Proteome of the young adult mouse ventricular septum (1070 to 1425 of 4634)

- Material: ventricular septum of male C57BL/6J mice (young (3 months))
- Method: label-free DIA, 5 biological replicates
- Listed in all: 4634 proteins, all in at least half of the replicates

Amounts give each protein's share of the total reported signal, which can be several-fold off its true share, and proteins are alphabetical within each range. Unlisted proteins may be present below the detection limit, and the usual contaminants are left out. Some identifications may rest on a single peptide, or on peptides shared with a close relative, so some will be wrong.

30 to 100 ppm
- ABC-type oligopeptide transporter ABCB9 (Abcb9)
- ATP-binding cassette sub-family F member 1 (Abcf1)
- Palmitoyl-protein thioesterase ABHD10, mitochondrial (Abhd10)
- Malonate--CoA ligase ACSF3, mitochondrial (Acsf3)
- Alpha-actinin-1 (Actn1)
- Hydroxyacid-oxoacid transhydrogenase, mitochondrial (Adhfe1)
- Protein argonaute-2 (Ago2)
- A-kinase anchor protein 1, mitochondrial (Akap1)
- Aldo-keto reductase family 1 member A1 (Akr1a1)
- 4-trimethylaminobutyraldehyde dehydrogenase (Aldh9a1)
- Protein AMBP (Ambp)
- Annexin A1 (Anxa1)
- AP-1 complex subunit beta-1 (Ap1b1)
- AP-2 complex subunit alpha-2 (Ap2a2)
- AP-2 complex subunit sigma (Ap2s1)
- Acylamino-acid-releasing enzyme (Apeh)
- DNA repair nuclease/redox regulator APEX1 (Apex1)
- DCC-interacting protein 13-alpha (Appl1)
- Adenine phosphoribosyltransferase (Aprt)
- Coatomer subunit delta (Arcn1)
- ADP-ribosylation factor-like protein 3 (Arl3)
- Actin-related protein 2/3 complex subunit 5 (Arpc5)
- cAMP-regulated phosphoprotein 19 (Arpp19)
- Arsenite methyltransferase (As3mt)
- Sodium/potassium-transporting ATPase subunit beta-3 (Atp1b3)
- Potassium-transporting ATPase alpha chain 1 (Atp4a)
- ATPase inhibitor, mitochondrial (Atp5if1)
- V-type proton ATPase subunit E 1 (Atp6v1e1)
- ATP synthase mitochondrial F1 complex assembly factor 2 (Atpaf2)
- BAG family molecular chaperone regulator 2 (Bag2)
- BAG family molecular chaperone regulator 3 (Bag3)
- B-cell receptor-associated protein 31 (Bcap31)
- Mitochondrial chaperone BCS1 (Bcs1l)
- Biliverdin reductase A (Blvra)
- Transcription factor BTF3 (Btf3)
- Complement component 1 Q subcomponent-binding protein, mitochondrial (C1qbp)
- Carbonic anhydrase 14 (Ca14)
- Voltage-dependent calcium channel subunit alpha-2/delta-1 (Cacna2d1)
- Calcium/calmodulin-dependent protein kinase type II subunit alpha (Camk2a)
- Cullin-associated NEDD8-dissociated protein 1 (Cand1)
- Adenylyl cyclase-associated protein 1 (Cap1)
- Calpain-1 catalytic subunit (Capn1)
- Carnosine N-methyltransferase (Carnmt1)
- Carbonyl reductase [NADPH] 2 (Cbr2)
- Coiled-coil domain-containing protein 141 (Ccdc141)
- CDP-diacylglycerol--inositol 3-phosphatidyltransferase (Cdipt)
- Centromere protein V (Cenpv)
- Complement factor H (Cfh)
- Cytoskeleton-associated protein 4 (Ckap4)
- Chloride intracellular channel protein 5 (Clic5)
- Mitochondrial disaggregase (Clpb)
- Putative lipid scramblase CLPTM1 (Clptm1)
- COX assembly mitochondrial protein homolog (Cmc1)
- Calponin-3 (Cnn3)
- Cytochrome c oxidase assembly factor 7 (Coa7)
- Cordon-bleu protein-like 1 (Cobll1)
- Collagen alpha-1(IV) chain (Col4a1)
- Catechol O-methyltransferase domain-containing protein 1 (Comtd1)
- COP9 signalosome complex subunit 2 (Cops2)
- COP9 signalosome complex subunit 3 (Cops3)
- COP9 signalosome complex subunit 7a (Cops7a)
- Coenzyme Q-binding protein COQ10 homolog B, mitochondrial (Coq10b)
- Cytochrome c oxidase subunit 6A2, mitochondrial (Cox6a2)
- Copine-1 (Cpne1)
- Oxygen-dependent coproporphyrinogen-III oxidase, mitochondrial (Cpox)
- Carnitine O-palmitoyltransferase 1, liver isoform (Cpt1a)
- Crk-like protein (Crkl)
- Exportin-2 (Cse1l)
- Casein kinase I isoform alpha (Csnk1a1)
- Cysteine and glycine-rich protein 1 (Csrp1)
- Cystatin-C (Cst3)
- Catenin beta-1 (Ctnnb1)
- CTP synthase 1 (Ctps1)
- Cathepsin B (Ctsb)
- Cullin-2 (Cul2)
- Cullin-5 (Cul5)
- Copper homeostasis protein cutC homolog (Cutc)
- Cytochrome b5 type B (Cyb5b)
- Cytoglobin (Cygb)
- Cytohesin-1 (Cyth1)
- Dynactin subunit 1 (Dctn1)
- Dynactin subunit 3 (Dctn3)
- ATP-dependent RNA helicase DDX19A (Ddx19a)
- Protein DEK (Dek)
- Trans-1,2-dihydrobenzene-1,2-diol dehydrogenase (Dhdh)
- ATP-dependent RNA helicase A (Dhx9)
- Disks large homolog 1 (Dlg1)
- Dynamin-3 (Dnm3)
- Dihydropyrimidinase-related protein 3 (Dpysl3)
- Desmoglein-2 (Dsg2)
- Dysferlin (Dysf)
- Proteasome adapter and scaffold protein ECM29 (Ecpas)
- Eukaryotic translation initiation factor 2A (Eif2a)
- Eukaryotic translation initiation factor 2 subunit 2 (Eif2s2)
- Eukaryotic translation initiation factor 3 subunit B (Eif3b)
- Eukaryotic translation initiation factor 3 subunit G (Eif3g)
- Eukaryotic translation initiation factor 3 subunit H (Eif3h)
- Eukaryotic translation initiation factor 3 subunit J-A (Eif3j1/Eif3j2)
- Eukaryotic translation initiation factor 3 subunit L (Eif3l)
- Eukaryotic translation initiation factor 4 gamma 2 (Eif4g2)
- Eukaryotic translation initiation factor 5 (Eif5)
- Ectonucleoside triphosphate diphosphohydrolase 2 (Entpd2)
- Endoplasmic reticulum resident protein 44 (Erp44)
- Prothrombin (F2)
- Oxaloacetate tautomerase FAHD1, mitochondrial (Fahd1)
- Phenylalanine--tRNA ligase, mitochondrial (Fars2)
- Phenylalanine--tRNA ligase beta subunit (Farsb)
- F-box only protein 40 (Fbxo40)
- NADPH:adrenodoxin oxidoreductase, mitochondrial (Fdxr)
- Fat storage-inducing transmembrane protein 1 (Fitm1)
- Fascin (Fscn1)
- Fibronectin type III and SPRY domain-containing protein 2 (Fsd2)
- 2-amino-3-ketobutyrate coenzyme A ligase, mitochondrial (Gcat)
- FAD-linked sulfhydryl oxidase ALR (Gfer)
- Ribosome-releasing factor 2, mitochondrial (Gfm2)
- GTPase IMAP family member 4 (Gimap4)
- Golgi apparatus protein 1 (Glg1)
- Glycerophosphocholine phosphodiesterase GPCPD1 (Gpcpd1)
- GrpE protein homolog 1, mitochondrial (Grpel1)
- Glycogen synthase kinase-3 beta (Gsk3b)
- Eukaryotic peptide chain release factor GTP-binding subunit ERF3A (Gspt1)
- Glutathione synthetase (Gss)
- Histone deacetylase 2 (Hdac2)
- Hepatoma-derived growth factor (Hdgf)
- Adenosine 5'-monophosphoramidase HINT1 (Hint1)
- Heterogeneous nuclear ribonucleoprotein H (Hnrnph1)
- GTPase HRas (Hras)
- Heat shock 70 kDa protein 1B (Hspa1b)
- Heat shock 70 kDa protein 4L (Hspa4l)
- Heat shock protein 105 kDa (Hsph1)
- Serine protease HTRA2, mitochondrial (Htra2)
- Hypoxia up-regulated protein 1 (Hyou1)
- Intercellular adhesion molecule 2 (Icam2)
- Interferon-induced transmembrane protein 3 (Ifitm3)
- Interferon-inducible GTPase 1 (Iigp1)
- Inositol polyphosphate-5-phosphatase A (Inpp5a)
- Importin-7 (Ipo7)
- Immunity-related GTPase family M protein 1 (Irgm1)
- Iron-sulfur cluster assembly enzyme ISCU (Iscu)
- Inositol 1,4,5-trisphosphate-gated calcium channel ITPR3 (Itpr3)
- Influenza virus NS1A-binding protein homolog (Ivns1abp)
- Kelch-like protein 40 (Klhl40)
- Kinectin (Ktn1)
- Laminin subunit alpha-5 (Lama5)
- Ragulator complex protein LAMTOR2 (Lamtor2)
- LIM and SH3 domain protein 1 (Lasp1)
- Delta(14)-sterol reductase LBR (Lbr)
- Lipoyl synthase, mitochondrial (Lias)
- LIM and calponin homology domains-containing protein 1 (Limch1)
- Protein lin-7 homolog C (Lin7c)
- LIM and cysteine-rich domains protein 1 (Lmcd1)
- Lamin-B2 (Lmnb2)
- Endoplasmic reticulum junction formation protein lunapark (Lnpk)
- Alpha-2-macroglobulin receptor-associated protein (Lrpap1)
- Leucine-rich repeat-containing protein 10 (Lrrc10)
- Putative RNA-binding protein Luc7-like 2 (Luc7l2)
- Complex III assembly factor LYRM7 (Lyrm7)
- Core histone macro-H2A.2 (Macroh2a2)
- m-AAA protease-interacting protein 1, mitochondrial (Maip1)
- Mesencephalic astrocyte-derived neurotrophic factor (Manf)
- Mitogen-activated protein kinase 1 (Mapk1)
- Mitogen-activated protein kinase 12 (Mapk12)
- Mitogen-activated protein kinase 14 (Mapk14)
- Mitogen-activated protein kinase 3 (Mapk3)
- Microtubule-associated protein RP/EB family member 2 (Mapre2)
- Methionine--tRNA ligase, mitochondrial (Mars2)
- S-adenosylmethionine synthase isoform type-2 (Mat2a)
- Matrin-3 (Matr3)
- Malonyl-CoA-acyl carrier protein transacylase, mitochondrial (Mcat)
- Mitochondrial calcium uniporter regulator 1 (Mcur1)
- Myeloid leukemia factor 1 (Mlf1)
- Mitochondrial inner membrane protein Mpv17 (Mpv17)
- Large ribosomal subunit protein uL1m (Mrpl1)
- Large ribosomal subunit protein uL10m (Mrpl10)
- Large ribosomal subunit protein uL11m (Mrpl11)
- Large ribosomal subunit protein uL15m (Mrpl15)
- Large ribosomal subunit protein bL17m (Mrpl17)
- Large ribosomal subunit protein bL19m (Mrpl19)
- Large ribosomal subunit protein uL2m (Mrpl2)
- Large ribosomal subunit protein uL3m (Mrpl3)
- Large ribosomal subunit protein mL37 (Mrpl37)
- Large ribosomal subunit protein mL39 (Mrpl39)
- Large ribosomal subunit protein mL43 (Mrpl43)
- Large ribosomal subunit protein mL49 (Mrpl49)
- Large ribosomal subunit protein mL62 (Mrpl58)
- Small ribosomal subunit protein uS15m (Mrps15)
- Small ribosomal subunit protein uS17m (Mrps17)
- Small ribosomal subunit protein mS22 (Mrps22)
- Small ribosomal subunit protein bS1m (Mrps28)
- Small ribosomal subunit protein mS33 (Mrps33)
- Small ribosomal subunit protein uS5m (Mrps5)
- Small ribosomal subunit protein uS9m (Mrps9)
- Transcription termination factor 2, mitochondrial (Mterf2)
- Mitochondrial fission regulator 1-like (Mtfr1l)
- C-1-tetrahydrofolate synthase, cytoplasmic (Mthfd1)
- Myocardial zonula adherens protein (Myzap)
- N-alpha-acetyltransferase 15, NatA auxiliary subunit (Naa15)
- NAD kinase 2, mitochondrial (Nadk2)
- NEDD8-activating enzyme E1 regulatory subunit (Nae1)
- Asparagine--tRNA ligase, cytoplasmic (Nars1)
- BOS complex subunit NCLN (Ncln)
- Acyl carrier protein, mitochondrial (Ndufab1)
- NADH dehydrogenase (ubiquinone) complex I, assembly factor 6 (Ndufaf6)
- E3 ubiquitin-protein ligase NEDD4 (Nedd4)
- Ubiquitin-like protein NEDD8 (Nedd8)
- Nuclear factor 1 B-type (Nfib)
- NLR family member X1 (Nlrx1)
- Probable aminopeptidase NPEPL1 (Npepl1)
- Nuclear protein localization protein 4 homolog (Nploc4)
- Vesicle-fusing ATPase (Nsf)
- 5'-nucleotidase domain-containing protein 3 (Nt5dc3)
- Nuclear migration protein nudC (Nudc)
- Bis(5'-nucleosyl)-tetraphosphatase [asymmetrical] (Nudt2)
- Diphosphoinositol polyphosphate phosphohydrolase 2 (Nudt4)
- Peroxisomal coenzyme A diphosphatase NUDT7 (Nudt7)
- Nuclear pore complex protein Nup155 (Nup155)
- Mimecan (Ogn)
- 5-oxoprolinase (Oplah)
- Oxysterol-binding protein 1 (Osbp)
- Oxysterol-binding protein-related protein 1 (Osbpl1a)
- Ubiquitin thioesterase OTUB1 (Otub1)
- Mitochondrial inner membrane protein OXA1L (Oxa1l)
- Oxidoreductase NAD-binding domain-containing protein 1 (Oxnad1)
- Serine/threonine-protein kinase OSR1 (Oxsr1)
- Ig heavy chain V region AC38 205.12 (P06330)
- Polyadenylate-binding protein 1 (Pabpc1)
- Serine/threonine-protein kinase PAK 2 (Pak2)
- Palmdelphin (Palmd)
- Mitochondrial import inner membrane translocase subunit TIM16 (Pam16)
- 4'-phosphopantetheine phosphatase (Pank4)
- Papilin (Papln)
- Choline-phosphate cytidylyltransferase A (Pcyt1a)
- Phosphatidylethanolamine-binding protein 1 (Pebp1)
- Xaa-Pro dipeptidase (Pepd)
- ATP-dependent 6-phosphofructokinase, platelet type (Pfkp)
- Membrane-associated progesterone receptor component 2 (Pgrmc2)
- Phosphatidylinositol transfer protein alpha isoform (Pitpna)
- Phospholipase A-2-activating protein (Plaa)
- 1-phosphatidylinositol 4,5-bisphosphate phosphodiesterase delta-1 (Plcd1)
- Perilipin-2 (Plin2)
- Phospholipid phosphatase 3 (Plpp3)
- Mitochondrial-processing peptidase subunit beta (Pmpcb)
- Purine nucleoside phosphorylase (Pnp)
- Calcium-independent phospholipase A2-gamma (Pnpla8)
- Pyridoxine-5'-phosphate oxidase (Pnpo)
- Polyribonucleotide nucleotidyltransferase 1, mitochondrial (Pnpt1)
- Inorganic pyrophosphatase (Ppa1)
- Phosphopantothenate--cysteine ligase (Ppcs)
- Peptidyl-prolyl cis-trans isomerase-like 1 (Ppil1)
- Protein phosphatase 1A (Ppm1a)
- Protein phosphatase Mn(2+)-dependent 1K (Ppm1k)
- Protein phosphatase methylesterase 1 (Ppme1)
- Serine/threonine-protein phosphatase PP1-gamma catalytic subunit (Ppp1cc)
- Protein phosphatase 1 regulatory subunit 3A (Ppp1r3a)
- Protein phosphatase 3 catalytic subunit alpha (Ppp3ca)
- Prolyl endopeptidase (Prep)
- cAMP-dependent protein kinase catalytic subunit alpha (Prkaca)
- 5'-AMP-activated protein kinase subunit gamma-1 (Prkag1)
- Prolactin-8A9 (Prl8a9)
- Protein arginine N-methyltransferase 1 (Prmt1)
- Pre-mRNA-processing factor 19 (Prpf19)
- Ribose-phosphate pyrophosphokinase 1 (Prps1)
- 26S proteasome non-ATPase regulatory subunit 13 (Psmd13)
- 26S proteasome non-ATPase regulatory subunit 2 (Psmd2)
- 26S proteasome non-ATPase regulatory subunit 4 (Psmd4)
- 26S proteasome non-ATPase regulatory subunit 6 (Psmd6)
- Polypyrimidine tract-binding protein 1 (Ptbp1)
- UPF0598 protein C8orf82 homolog (Q8VE95)
- KH domain-containing RNA-binding protein QKI (Qki)
- Ras-related protein Rab-37 (Rab37)
- Ran-specific GTPase-activating protein (Ranbp1)
- RNA binding motif protein, X-linked-like-1 (Rbmxl1)
- Mitochondrial Rho GTPase 2 (Rhot2)
- Aminopeptidase B (Rnpep)
- Large ribosomal subunit protein eL20 (Rpl18a)
- Large ribosomal subunit protein eL27 (Rpl27)
- Large ribosomal subunit protein eL28 (Rpl28)
- Large ribosomal subunit protein uL3 (Rpl3)
- Large ribosomal subunit protein eL32 (Rpl32)
- Reticulon-3 (Rtn3)
- RuvB-like 2 (Ruvbl2)
- Scaffold attachment factor B1 (Safb)
- SAP domain-containing ribonucleoprotein (Sarnp)
- Serine--tRNA ligase, cytoplasmic (Sars1)
- Ribosome maturation protein SBDS (Sbds)
- Secernin-3 (Scrn3)
- Signal peptidase complex catalytic subunit SEC11A (Sec11a)
- Protein transport protein Sec23A (Sec23a)
- Protein transport protein Sec31A (Sec31a)
- Protein transport protein Sec61 subunit beta (Sec61b)
- Septin-11 (Septin11)
- Septin-7 (Septin7)
- Septin-9 (Septin9)
- Plasminogen activator inhibitor 2, macrophage (Serpinb2)
- Protein SET (Set)
- Endophilin-B1 (Sh3glb1)
- NAD-dependent protein deacylase sirtuin-5, mitochondrial (Sirt5)
- Mitochondrial nicotinamide adenine dinucleotide transporter SLC25A51 (Slc25a51)
- Proton-coupled zinc antiporter SLC30A9, mitochondrial (Slc30a9)
- Staphylococcal nuclease domain-containing protein 1 (Snd1)
- Small nuclear ribonucleoprotein-associated protein B (Snrpb/Snrpn)
- NHP2-like protein 1 (Snu13)
- Sorting nexin-2 (Snx2)
- Sorting nexin-3 (Snx3)
- C-Jun-amino-terminal kinase-interacting protein 4 (Spag9)
- Mitochondrial inner membrane m-AAA protease component paraplegin (Spg7)
- Serine/arginine repetitive matrix protein 1 (Srrm1)
- Signal transducer and activator of transcription 5A (Stat5a)
- Metalloreductase STEAP3 (Steap3)
- Metalloreductase STEAP4 (Steap4)
- STE20/SPS1-related proline-alanine-rich protein kinase (Stk39)
- Stomatin (Stom)
- Activated RNA polymerase II transcriptional coactivator p15 (Sub1)
- Small ubiquitin-related modifier 2 (Sumo2)
- ATP-dependent RNA helicase SUPV3L1, mitochondrial (Supv3l1)
- Supervillin (Svil)
- Nesprin-1 (Syne1)
- Synaptopodin-2 (Synpo2)
- Synaptophysin-like protein 1 (Sypl1)
- Threonine--tRNA ligase 1, cytoplasmic (Tars1)
- Threonine--tRNA ligase, mitochondrial (Tars2)
- Tubulin-folding cofactor B (Tbcb)
- Telethonin (Tcap)
- Transferrin receptor protein 1 (Tfrc)
- Transforming growth factor-beta-induced protein ig-h3 (Tgfbi)
- Mitochondrial import inner membrane translocase subunit Tim29 (Timm29)
- Tubulointerstitial nephritis antigen-like (Tinagl1)
- Translation machinery-associated protein 7 (Tma7)
- Transmembrane protein 223 (Tmem223)
- Trimeric intracellular cation channel type A (Tmem38a)
- Transmembrane protein 43 (Tmem43)
- Thioredoxin-related transmembrane protein 2 (Tmx2)
- Tumor protein D54 (Tpd52l2)
- Tripeptidyl-peptidase 2 (Tpp2)
- Transcription intermediary factor 1-beta (Trim28)
- Cdc42-interacting protein 4 (Trip10)
- CCA tRNA nucleotidyltransferase 1, mitochondrial (Trnt1)
- Tumor susceptibility gene 101 protein (Tsg101)
- Tetratricopeptide repeat protein 4 (Ttc4)
- Transthyretin (Ttr)
- Twinfilin-2 (Twf2)
- Splicing factor U2AF 35 kDa subunit (U2af1)
- SUMO-conjugating enzyme UBC9 (Ube2i)
- Ubiquitin-protein ligase E3A (Ube3a)
- Putative mitochondrial transporter UCP3 (Ucp3)
- Ubiquitin recognition factor in ER-associated degradation protein 1 (Ufd1)
- Ubiquitin carboxyl-terminal hydrolase 9X (Usp9x)
- Valine--tRNA ligase (Vars1)
- Synaptic vesicle membrane protein VAT-1 homolog (Vat1)
- Prefoldin subunit 3 (Vbp1)
- Vacuolar protein-sorting-associated protein 36 (Vps36)
- Vacuolar protein sorting-associated protein 4A (Vps4a)
- Vitronectin (Vtn)
- WW domain-binding protein 2 (Wbp2)
- Xaa-Pro aminopeptidase 3 (Xpnpep3)
- 14-3-3 protein theta (Ywhaq)